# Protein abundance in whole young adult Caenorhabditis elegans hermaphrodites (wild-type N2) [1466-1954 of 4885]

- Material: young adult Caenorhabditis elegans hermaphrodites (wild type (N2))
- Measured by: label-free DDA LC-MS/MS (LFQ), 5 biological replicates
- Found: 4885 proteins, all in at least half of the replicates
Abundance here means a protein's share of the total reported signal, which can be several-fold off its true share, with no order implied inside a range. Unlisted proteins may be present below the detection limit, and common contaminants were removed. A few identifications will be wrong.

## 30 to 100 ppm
- abu-13 Activated in Blocked Unfolded protein response
- acl-14 PlsC domain-containing protein
- acp-5 ACid Phosphatase family
- acs-19 Acetyl-coenzyme A synthetase (EC 6.2.1.1)
- acs-22 Fatty Acid CoA Synthetase family
- aipl-1 WD_REPEATS_REGION domain-containing protein
- akt-1 Serine/threonine-protein kinase akt-1
- alg-2 Protein argonaute
- aly-1 FoP_duplication domain-containing protein
- aly-2 FoP_duplication domain-containing protein
- aly-3 FoP_duplication domain-containing protein
- aman-2 Alpha-mann_mid domain-containing protein
- anp-1 Aminopeptidase (EC 3.4.11.-)
- apg-1 AP-1 complex subunit gamma
- arrd-14 Arrestin_C domain-containing protein
- arx-3 Actin-related protein 2/3 complex subunit
- asah-1 Acid ceramidase
- asna-1 ATPase asna-1
- asp-14 Peptidase A1 domain-containing protein
- atgp-2 Aamy domain-containing protein
- B0024.11 Putative pseudouridine synthase B0024.11
- B0035.13 Lipase_3 domain-containing protein
- B0035.15 Uncharacterized protein B0035.15
- B0361.3 Uncharacterized protein B0361.3
- B0495.5 Uncharacterized protein B0495.5
- bag-1 BAG family molecular chaperone regulator 1
- bca-2 Carbonic anhydrase (EC 4.2.1.1) (Carbonate dehydratase)
- bigr-1 HAD family phosphatase
- bli-1 Cuticle collagen bli-1
- bli-4 Endoprotease bli-4
- bre-1 GDP-mannose 4,6 dehydratase 1
- bub-3 Mitotic checkpoint protein bub-3
- C01B10.3 Endonuclease/exonuclease/phosphatase family protein
- C01B10.8 Methyltranfer_dom domain-containing protein
- C03F11.3 Uncharacterized protein C03F11.3
- C04G2.9 Nematode Specific Peptide family
- C05D2.8 DUF3598 domain-containing protein
- C11D2.4 Queuosine salvage protein
- C11H1.9 CRAL-TRIO domain-containing protein
- C14F11.4 AIP3 domain-containing protein
- C15H9.9 Protein sleepless
- C17C3.1 Palmitoyl-CoA hydrolase
- C18B2.3 Uncharacterized protein
- C24B9.3 VWFA domain-containing protein
- C24H12.4 Helicase C-terminal domain-containing protein
- C45G9.5 Uncharacterized protein C45G9.5
- C46H11.2 Flavin-containing monooxygenase (EC 1.-.-.-)
- C47B2.2 Phosphoribosyltransferase domain-containing protein
- C49F8.3 DB domain-containing protein
- C50F2.4 DUF281 domain-containing protein
- C50F4.1 CHK domain-containing protein
- C53D5.5 Gamma-glutamyltranspeptidase 1
- C55A6.4 DeHydrogenases, Short chain
- cap-2 F-actin-capping protein subunit beta
- cash-1 WD_REPEATS_REGION domain-containing protein
- cdc-5l Cell Division Cycle related
- cdr-2 CaDmium Responsive (Cadmium-inducible lysosomal protein CDR-2)
- cec-5 Chromo domain-containing protein (Chromodomain protein)
- ceh-44 Protein CASP
- CELE_D1022.4 DLH domain-containing protein
- CELE_D2092.4 Thioredoxin domain-containing protein
- CELE_F08F8.7 Ribulose-phosphate 3-epimerase (EC 5.1.3.1)
- CELE_F13H8.2 WD_REPEATS_REGION domain-containing protein
- CELE_F17A9.5 Oxidored_FMN domain-containing protein
- CELE_F17C8.9 Aspartate dehydrogenase domain-containing protein
- CELE_F20G2.3 CRAL-TRIO domain-containing protein
- CELE_F25H2.4 MPN domain-containing protein
- CELE_F31D4.2 DUF89 domain-containing protein
- CELE_F33E11.3 KLRAQ domain-containing protein
- CELE_F35D11.4 CYTH domain-containing protein
- CELE_F36A2.7 Cytochrome c oxidase subunit 4
- CELE_F38B6.4 Phosphoribosylformylglycinamidine cyclo-ligase (EC 6.3.3.1) (AIR synthase) (AIRS) (Phosphoribosyl-aminoimidazole synthetase)
- CELE_F39H12.3 RIIa domain-containing protein
- CELE_F40G9.17 ANK_REP_REGION domain-containing protein
- CELE_F42G10.1 Peptidase_M13 domain-containing protein
- CELE_F43C9.2 EF-hand domain-containing protein
- CELE_F52A8.1 Uncharacterized protein
- CELE_F52B5.2 Protein kinase domain-containing protein
- CELE_F53F1.2 Aldo_ket_red domain-containing protein
- CELE_F53F4.11 Ribosomal L1 domain-containing protein
- CELE_F55A11.1 EF-hand domain-containing protein
- CELE_F55B11.2 DUF19 domain-containing protein
- CELE_F56B3.11 Mitochondrial import inner membrane translocase subunit Tim21
- CELE_F58A6.1 Delta(3,5)-Delta(2,4)-dienoyl-CoA isomerase, mitochondrial
- CELE_H14E04.2 Winged helix-turn-helix domain-containing protein
- CELE_JC8.2 WD_REPEATS_REGION domain-containing protein
- CELE_K01A2.5 AB hydrolase-1 domain-containing protein
- CELE_K01C8.1 ACT domain-containing protein
- CELE_K07A12.1 Nulp1-pending protein
- CELE_K07C5.2 Aldo_ket_red domain-containing protein
- CELE_K10C3.5 Tr-type G domain-containing protein
- CELE_M01G5.3 Transmembrane protein 120 homolog
- CELE_M142.5 AD domain-containing protein
- CELE_M57.2 Geranylgeranyl transferase type-2 subunit alpha
- CELE_R08E3.1 EGF-like domain-containing protein
- CELE_R119.3 DeHydrogenases, Short chain
- CELE_R12E2.13 MIR domain-containing protein
- CELE_R13H4.2 Uncharacterized protein
- CELE_R193.2 VWFA domain-containing protein
- CELE_T04A11.1 Phenazine biosynthesis-like domain-containing protein
- CELE_T10B5.3 Utp12 domain-containing protein
- CELE_T12B3.3 GP-PDE domain-containing protein
- CELE_T12D8.9 Protein PFC0760c-like
- CELE_T13C2.6 EGF-like domain-containing protein
- CELE_T13H5.4 Matrin-type domain-containing protein
- CELE_T13H5.8 Lipid scramblase CLPTM1L
- CELE_T16G1.6 CHK domain-containing protein
- CELE_T16G1.7 CHK domain-containing protein
- CELE_T16G1.9 ANK_REP_REGION domain-containing protein
- CELE_T20B3.1 Carn_acyltransf domain-containing protein
- CELE_T22C1.6 Transport and Golgi organization protein 1 homolog
- CELE_T23G11.7 Vacuolar protein sorting-associated protein VTA1 homolog
- CELE_T24B8.3 Prothymosin alpha
- CELE_T25B9.1 Aminotran_1_2 domain-containing protein
- CELE_T25G3.3 60S ribosomal export protein NMD3
- CELE_T26E3.4 RWD domain-containing protein
- CELE_T27A10.6 Uncharacterized protein
- CELE_W04G3.5 Pribosyltran_N domain-containing protein
- CELE_W08F4.3 Sigma non-opioid intracellular receptor 1
- CELE_Y105C5B.5 DUF4440 domain-containing protein
- CELE_Y116A8C.27 ATP synthase mitochondrial F1 complex assembly factor 2
- CELE_Y17G7B.12 Exonuclease domain-containing protein
- CELE_Y23H5B.5 WD_REPEATS_REGION domain-containing protein
- CELE_Y45F10B.13 Chitin-binding type-2 domain-containing protein
- CELE_Y45F10D.7 WD_REPEATS_REGION domain-containing protein
- CELE_Y46E12BL.2 NUC173 domain-containing protein
- CELE_Y48C3A.3 Failed axon connections homolog
- CELE_Y48G10A.1 S-formylglutathione hydrolase (EC 3.1.2.12)
- CELE_Y48G10A.3 Protein NDRG3
- CELE_Y51H7C.13 CC domain-containing protein
- CELE_Y53G8AR.6 SAP domain-containing protein
- CELE_Y54E10A.6 B3_4 domain-containing protein
- CELE_Y54E5A.5 Polysaccharide biosynthesis domain-containing protein
- CELE_Y54F10AR.1 Phosphatidylinositol transfer protein N-terminal domain-containing protein
- CELE_Y54G11A.2 NFACT-R_1 domain-containing protein
- CELE_Y54G11A.3 RNA helicase
- CELE_Y56A3A.7 Homeobox protein cut-like
- CELE_Y61A9LA.10 Bms1-type G domain-containing protein
- CELE_Y61A9LA.11 Transcellular chaperone signaling (X)cross tissue
- CELE_Y71G12B.6 NAD(P)-bd_dom domain-containing protein
- CELE_Y71H2AR.1 DUF953 domain-containing protein
- CELE_Y75B7AR.1 DUF148 domain-containing protein
- CELE_Y75B8A.7 U3 small nucleolar ribonucleoprotein protein MPP10
- CELE_Y82E9BR.14 GLTP domain-containing protein
- CELE_Y82E9BR.18 Nuclear export mediator factor NEMF
- CELE_ZC204.12 MATH domain-containing protein
- CELE_ZC477.3 Coiled-coil domain-containing protein 51
- CELE_ZK1010.2 DUF155 domain-containing protein
- CELE_ZK1058.9 Uncharacterized protein
- CELE_ZK1128.7 SHSP domain-containing protein
- CELE_ZK742.4 Oxidored_FMN domain-containing protein
- CELE_ZK829.7 PKS_ER domain-containing protein
- CELE_ZK856.7 Secreted protein
- CELE_ZK858.6 Transmembrane 9 superfamily member
- cerk-1 Ceramide kinase 1
- cey-3 CSD_1 domain-containing protein
- chd-7 Chromodomain and Helicase Domain protein
- chil-10 Glyco_hydro_18 domain-containing protein
- chp-1 Cysteine and histidine-rich domain-containing protein 1
- chpf-1 Calcineurin-like EF-Hand Protein Family member
- cisd-1 ZnF_CDGSH domain-containing protein
- cisd-3.2 CDGSH Iron Sulfur Domain protein homolog
- cku-70 Ku domain-containing protein
- cle-1 CLE-1B protein (CoLlagen with Endostatin domain)
- clh-1 Chloride channel protein
- clic-1 Clathrin light chain
- clpp-1 ATP-dependent Clp protease proteolytic subunit 1, mitochondrial
- cls-2 Protein CLASP-2
- cnp-2 Calcineurin-interacting protein 2
- cnx-1 Calnexin
- cogc-1 COGC-1 (Conserved Oligomeric Golgi (COG) Component)
- col-138 Col_cuticle_N domain-containing protein
- col-97 Col_cuticle_N domain-containing protein
- copz-1 Probable coatomer subunit zeta
- coq-4 Ubiquinone biosynthesis protein coq-4, mitochondrial
- cox-5b Cytochrome OXidase assembly protein
- cpf-1 WD_REPEATS_REGION domain-containing protein
- cpi-1 Cystatin cpi-1
- cpn-4 Calponin-homology (CH) domain-containing protein
- csn-2 COP9 signalosome complex subunit 2
- csnk-1 Casein kinase I gamma
- cuc-1 Copper chaperone (HMA domain-containing protein)
- cyn-15 PPIase cyclophilin-type domain-containing protein
- cytb-5.2 Cytochrome b5 heme-binding domain-containing protein
- dao-3 Dauer or Aging adult Overexpression
- dcap-1 mRNA-decapping enzyme 1
- dcs-1 m7GpppX diphosphatase
- ddo-2 D-aspartate oxidase 2
- ddx-52 DEAD boX helicase homolog
- dhod-1 Dihydroorotate dehydrogenase (quinone), mitochondrial (DHOdehase) (EC 1.3.5.2)
- dhp-2 Dihydropyrimidinase 2
- dhs-13 DeHydrogenases, Short chain
- dhs-22 DeHydrogenases, Short chain
- dhs-23 DeHydrogenases, Short chain
- dis-3 Probable exosome complex exonuclease RRP44
- dli-1 Dynein light intermediate chain
- dnj-10 DnaJ homolog dnj-10
- dnj-16 J domain-containing protein
- dnj-20 DnaJ homolog dnj-20
- dnj-27 DNaJ domain (Prokaryotic heat shock protein)
- dohh-1 Deoxyhypusine hydroxylase
- dpf-3 Dipeptidyl Peptidase Four (IV) family
- dpm-1 Dolichol-phosphate mannosyltransferase subunit 1 (EC 2.4.1.83)
- dtmk-1 Thymidylate kinase
- eif-2beta Eukaryotic translation initiation factor 2 subunit 2
- eif-3.j Eukaryotic Initiation Factor
- elb-1 ELongin B (RNA polymerase II transcription factor SIII p18 subunit)
- elpc-1 Elongator complex protein 1
- emc-2 TPR_REGION domain-containing protein
- epn-1 ENTH domain-containing protein
- exc-4 Chloride intracellular channel exc-4
- F08B12.4 Uncharacterized protein F08B12.4
- F10G2.1 UPF0376 protein F10G2.1
- F25B5.6 Putative folylpolyglutamate synthase
- F36G3.2 Uncharacterized protein F36G3.2
- F37A4.1 Uncharacterized protein F37A4.1
- F37H8.5 GILT-like protein F37H8.5
- F40F8.1 UMP-CMP kinase 2
- F54A3.5 MICOS complex subunit Mic10
- F54D1.6 Uncharacterized protein F54D1.6
- far-3 Fatty Acid/Retinol binding protein
- fard-1 Fatty acyl-CoA reductase (EC 1.2.1.84)
- fbf-2 Fem-3 mRNA-binding factor 2
- fce-1 CAAX prenyl protease 1 homolog
- fcp-1 RNA polymerase II subunit A C-terminal domain phosphatase
- fecl-1 FErroChelatase-Like
- fkb-3 Peptidylprolyl isomerase (EC 5.2.1.8)
- fmo-1 Dimethylaniline monooxygenase
- fnta-1 FarNesylTransferase, Alpha subunit
- fntb-1 Protein farnesyltransferase subunit beta (FTase-beta) (EC 2.5.1.58)
- fubl-1 K Homology domain-containing protein
- fzo-1 Transmembrane GTPase fzo-1
- gale-1 UDP-glucose 4-epimerase
- gbf-1 Golgi-specific brefeldin A-resistance guanine nucleotide exchange factor 1 homolog
- gck-3 Germinal center kinase 3
- glb-1 Globin-like protein
- gldi-11 SURF6 homolog gldi-11
- glh-4 ATP-dependent RNA helicase glh-4
- gln-2 Probable glutamine synthetase
- glt-1 Excitatory amino acid transporter
- gly-5 Polypeptide N-acetylgalactosaminyltransferase 5
- golg-2 GOLGi associated coiled-coil protein homolog
- got-2.1 Aspartate aminotransferase (EC 2.6.1.1)
- gpx-1 Glutathione peroxidase 1
- grld-1 Glutamate Receptor Level Decreased
- gsa-1 G protein, Subunit Alpha
- gst-24 Glutathione S-Transferase
- gut-2 U6 snRNA-associated Sm-like protein LSm2
- hacd-1 Hydroxy-Acyl-CoA Dehydrogenase
- haf-3 HAlF transporter (PGP related)
- haly-1 Histidine ammonia-lyase
- hcp-2 HoloCentric chromosome binding Protein
- hda-1 Histone deacetylase 1
- hex-2 Glyco_hydro_20 domain-containing protein (Hexosaminidase)
- hgo-1 Homogentisate 1,2-dioxygenase
- hmg-1.2 High mobility group protein 1.2
- hmg-4 FACT complex subunit SSRP1-A
- hmg-5 HMG box-containing protein 5
- hoe-1 Zinc phosphodiesterase ELAC protein 2 homolog
- hpo-40 Hypersensitive to pore-forming toxin protein 40
- hrde-1 Argonaute protein hrde-1
- hsb-1 Heat Shock factor Binding protein
- hsr-9 Protein hsr-9
- ifa-3 Intermediate filament protein ifa-3
- ife-1 Eukaryotic translation initiation factor 4E-1
- ifo-1 Intermediate Filament Organize
- inos-1 Inos-1-P_synth domain-containing protein
- ints-5 INTegrator complex Subunit homolog
- inx-16 Innexin-16
- ipmk-1 Kinase (EC 2.7.-.-)
- istr-1 Increased Sodium Tolerance Related
- isy-1 Protein isy-1
- jac-1 Juxtamembrane domain-associated catenin
- K12H4.5 Uncharacterized protein K12H4.5
- krr-1 KRR1 small subunit processome component (KRR-R motif-containing protein 1)
- lam-3 Laminin subunit alpha lam-3
- let-363 Target of rapamycin homolog
- let-502 Rho-associated protein kinase let-502
- let-60 Ras protein let-60
- let-858 Pre-mRNA-splicing factor CWC22 homolog
- lgc-34 Neur_chan_LBD domain-containing protein
- lin-35 Retinoblastoma-like protein homolog lin-35
- lin-40 DIOX_N domain-containing protein
- lis-1 Lissencephaly-1 homolog
- lmp-1 LAMP family protein lmp-1
- lntl-1 LIN-24 (Twenty-four) Like
- lpd-9 LiPid Depleted
- lpr-3 LiPocalin-Related protein
- lsm-4 Probable U6 snRNA-associated Sm-like protein LSm4
- lsm-6 Sm domain-containing protein
- mac-1 Protein mac-1
- magu-4 MAGUK family
- mans-1 alpha-1,2-Mannosidase (EC 3.2.1.-)
- marg-1 Pharyngeal MARGginal cell marker
- mask-1 Ankyrin repeat and KH domain-containing protein mask-1
- mcm-2 DNA helicase (EC 3.6.4.12)
- mcm-7 DNA replication licensing factor MCM7 (EC 3.6.4.12)
- mct-3 MFS domain-containing protein
- mek-2 Dual specificity mitogen-activated protein kinase kinase mek-2
- mif-1 MIF (Macrophage migration Inhibitory Factor) related
- mlc-4 Myosin regulatory light chain
- moma-1 MICOS complex subunit MIC27
- mop-25.1 MO25 (MOuse embryo scaffolding Protein) homolog
- mrck-1 Serine/threonine-protein kinase mrck-1
- mrp-5 Multidrug resistance-associated protein 5
- mrpl-13 Mitochondrial Ribosomal Protein, Large
- mrpl-19 Large ribosomal subunit protein bL19m
- mrpl-2 Ribosomal_L2_C domain-containing protein
- mrpl-20 Mitochondrial Ribosomal Protein, Large
- mrpl-23 Large ribosomal subunit protein uL23m
- mrpl-30 Mitochondrial Ribosomal Protein, Large
- mrpl-38 Mitochondrial Ribosomal Protein, Large
- mrpl-4 Mitochondrial Ribosomal Protein, Large
- mrpl-44 Large ribosomal subunit protein mL44
- mrpl-46 Nudix hydrolase domain-containing protein
- mrpl-49 Large ribosomal subunit protein mL49
- mrps-16 Small ribosomal subunit protein bS16m
- mrps-17 Small ribosomal subunit protein uS17m
- mrps-18.c Mitochondrial Ribosomal Protein, Small
- mrps-18b Mitochondrial Ribosomal Protein, Small
- mrps-25 Small ribosomal subunit protein mS25
- mrps-31 Small ribosomal subunit protein mS31
- mrps-34 Mitochondrial Ribosomal Protein, Small
- mrps-5 Small ribosomal subunit protein uS5m
- msi-1 RNA-binding protein Musashi homolog 1
- mtss-1 Single-stranded DNA-binding protein, mitochondrial
- mtx-2 Metaxin-2 homolog
- mua-3 Transmembrane cell adhesion receptor mua-3
- ncx-1 Na/Ca eXchangers
- ndx-4 Bis(5'-nucleosyl)-tetraphosphatase [asymmetrical]
- ned-8 Ubiquitin-like protein NEDD8
- nhl-2 NHL (Ring finger b-box coiled coil) domain containing
- nlt-1 Non-specific lipid-transfer protein-like 1
- nola-3 Putative H/ACA ribonucleoprotein complex subunit 3
- nono-1 NONO (Conserved nuclear protein, aka PSF) homolog
- npp-1 Nup54 domain-containing protein
- npp-11 Nuclear Pore complex Protein
- npp-15 Nuclear pore complex protein 15
- npp-16 Nuclear pore complex protein npp-16
- npp-18 Nucleoporin SEH1
- npp-3 Nuclear Pore complex Protein
- nxf-1 Nuclear RNA export factor 1
- odr-8 Ufm1-specific protease
- ora-1 Onchocerca Related Antigen family
- ostd-1 Dolichyl-diphosphooligosaccharide--protein glycosyltransferase subunit 2
- par-6 Partitioning defective protein 6
- pcn-1 Proliferating cell nuclear antigen
- pcp-4 Prolyl Carboxy Peptidase like
- pcyt-1 Putative choline-phosphate cytidylyltransferase
- pes-7 Patterned Expression Site
- pfas-1 Probable phosphoribosylformylglycinamidine synthase
- pinn-1 Peptidyl-prolyl cis-trans isomerase (EC 5.2.1.8)
- pkn-1 Protein Kinase N (PKN) homolog
- plrg-1 WD_REPEATS_REGION domain-containing protein
- plst-1 PLaSTin (Actin bundling protein) homolog
- pmp-1 Peroxisomal Membrane Protein related
- pnn-1 Pinin_SDK_memA domain-containing protein
- pod-1 Coronin-7
- pph-5 Serine/threonine-protein phosphatase 5
- ppk-2 PIPK domain-containing protein
- ppm-2 Probable protein phosphatase 2C T23F11.1
- pptr-2 Serine/threonine protein phosphatase 2A regulatory subunit
- pqn-83 CX domain-containing protein
- prmt-5 Protein arginine N-methyltransferase 5
- prmt-9 PRotein arginine MethylTransferase
- pro-1 Pre-rRNA-processing protein pro-1
- pro-2 Nucleolar complex protein 2 homolog
- pro-3 Protein SDA1 homolog
- prp-31 Nop domain-containing protein
- prp-6 Yeast PRP (Splicing factor) related
- puf-9 PUM-HD domain-containing protein
- pus-1 PseudoU_synth_1 domain-containing protein
- pxn-1 Peroxidasin homolog pxn-1
- R05D3.9/R05D3.10 Uncharacterized protein R05D3.9
- R102.4 Uncharacterized protein R102.4
- rab-1 RAB family
- rad-50 DNA repair protein rad-50
- raga-1 RAs-related GTP-binding protein A
- ragc-1 RAs-related GTP binding protein C homolog
- ran-5 RanBD1 domain-containing protein
- rbd-1 RBD (RNA binding domain) protein
- rbm-26 C3H1-type domain-containing protein
- rbm-28 RNA Binding Motif protein homolog
- rbm-39 RNA Binding Motif protein homolog
- rfp-1 E3 ubiquitin-protein ligase bre-1
- rmd-6 Regulator of Microtubule Dynamics
- rme-8 Endocytosis protein RME-8 (J domain-containing protein)
- rpb-10 DNA-directed RNA polymerases I, II, and III subunit RPABC5
- rpb-3 RPOLD domain-containing protein
- rpc-2 DNA-directed RNA polymerase subunit beta (EC 2.7.7.6)
- rpn-10 26S proteasome non-ATPase regulatory subunit 4
- rsp-4 Probable splicing factor, arginine/serine-rich 4
- rsp-8 RRM domain-containing protein
- sac-1 SAC domain-containing protein
- sams-4 Probable S-adenosylmethionine synthase 4
- sar-1 Small COPII coat GTPase SAR1
- sars-2 AA_TRNA_LIGASE_II domain-containing protein
- sart-3 Spliceosome associated factor 3, U4/U6 recycling protein
- sbds-1 Ribosome maturation protein SBDS
- scb-1 MRG domain-containing protein
- scc-3 Cohesin subunit scc-3
- scm-1 Secretory carrier-associated membrane protein (Secretory carrier membrane protein)
- sco-1 SCO (Yeast Suppressor of Cytochrome Oxidase deficiency) homolog
- scpl-4 Mitochondrial import inner membrane translocase subunit TIM50
- sec-16a.2 Protein transport protein sec16
- sec-24.2 Yeast SEC homolog
- sec-6 Exocyst complex component 3
- sec-61.b Protein transport protein Sec61 subunit beta
- sec-61.G Protein transport protein Sec61 subunit gamma
- sek-3 Protein kinase domain-containing protein
- sel-1 SEL-1 (Suppressor/Enhancer of Lin-12)
- sel-2 Putative neurobeachin homolog
- set-27 SET domain-containing protein
- sft-4 Surfeit locus protein 4 homolog
- sftb-2 PSP domain-containing protein
- skpo-3 ShKT domain-containing protein
- smc-5 Structural maintenance of chromosomes protein 5
- smg-8 Nonsense-mediated mRNA decay factor SMG8
- snr-5 Probable small nuclear ribonucleoprotein F
- spd-5 Spindle-defective protein 5
- spl-3 Sphingosine Phosphate Lyase
- spr-2 Suppressor of presenilin-2
- sucl-2 Succinate--CoA ligase
- suox-1 Cytochrome b5 heme-binding domain-containing protein
- sup-26 SUPpressor
- syd-2 Liprin-alpha
- T19H12.2 Acidic leucine-rich nuclear phosphoprotein 32-related protein 2
- T23G5.2 CRAL-TRIO domain-containing protein T23G5.2
- T24H10.1 Putative transcription elongation factor S-II
- taco-1 Translational Activator of Cytochrome c Oxidase
- tag-10 DPPIV_N domain-containing protein
- tag-335 Mannose-1-phosphate guanylyltransferase catalytic subunit beta
- tbcb-1 Tubulin-specific chaperone B
- tbg-1 Tubulin gamma chain
- tep-1 TEP (ThiolEster containing Protein)
- test-1 Thyroglobulin type-1 domain-containing protein
- tiar-1 Cytotoxic granule-associated RNA binding protein tiar-1
- tin-10 Mitochondrial import inner membrane translocase subunit Tim10
- top-1 DNA topoisomerase 1
- tps-2 Alpha,alpha-trehalose-phosphate synthase [UDP-forming] 2
- trxr-1 Thioredoxin reductase 1
- tsfm-1 Elongation factor Ts, mitochondrial
- ttc-37 TeTratriCopeptide repeat domain protein related
- ttc-4 TeTratriCopeptide repeat domain protein related
- ttll-12 Tubulin--tyrosine ligase-like protein 12
- ttr-2 Transthyretin-like protein 2
- ttr-24 TransThyretin-Related family domain
- ttr-51 TransThyretin-Related family domain
- ttr-6 TransThyretin-Related family domain
- ttr-8 TransThyretin-Related family domain
- ttx-7 Inositol monophosphatase ttx-7
- twk-18 TWiK family of potassium channels protein 18
- txdc-9 Thioredoxin domain-containing protein 9
- tyr-2 TYRosinase
- uaf-1 Splicing factor U2AF 65 kDa subunit
- uaf-2 U2AF splicing factor
- ubc-12 NEDD8-conjugating enzyme ubc-12
- ubc-13 Ubiquitin-conjugating enzyme E2 13
- ubc-18 Ubiquitin-conjugating enzyme E2 ubc-18
- ubr-4 UBR-type domain-containing protein
- ucr-11 Ubiquinol-Cytochrome c oxidoReductase complex
- ucr-2.3 Peptidase_M16 domain-containing protein
- ufd-3 Ubiquitin fusion degradation protein 3 homolog
- ugt-19 UDP-GlucuronosylTransferase
- ugt-21 UDP-glucuronosyltransferase (EC 2.4.1.17)
- ugt-23 UDP-glucuronosyltransferase (EC 2.4.1.17)
- ula-1 NEDD8-activating enzyme E1 regulatory subunit
- unc-11 Phosphatidylinositol-binding clathrin assembly protein unc-11
- unc-115 Actin-binding lim zn-finger protein limatin involved in axon guidance
- unc-25 Glutamic acid decarboxylase
- unc-97 LIM domain-containing protein unc-97
- urm-1 Ubiquitin-related modifier 1 homolog
- uso-1 USO1 (Yeast transport protein) homolog
- vps-2 Related to yeast Vacuolar Protein Sorting factor
- vps-25 Related to yeast Vacuolar Protein Sorting factor
- vps-28 Vacuolar protein sorting-associated protein 28 homolog
- vps-34 Phosphatidylinositol 3-kinase catalytic subunit type 3
- vps-35 Vacuolar protein sorting-associated protein 35
- vps-60 Related to yeast Vacuolar Protein Sorting factor
- wdr-12 Ribosome biogenesis protein WDR12 homolog
- wdr-46 WD repeat-containing protein 46
- wrk-1 Wrapper/Rega-1/Klingon homolog
- xrn-2 5'-3' exoribonuclease 2 homolog
- Y51H4A.7 Probable urocanate hydratase
- Y54E10A.10 Ribosome production factor 2 homolog
- ymel-1 ATP-dependent zinc metalloprotease YME1 homolog
- ZK632.4 Probable mannose-6-phosphate isomerase
- ZK686.3 Probable dolichyl-diphosphooligosaccharide--protein glycosyltransferase subunit 3
- ZK795.3 Brix domain-containing protein ZK795.3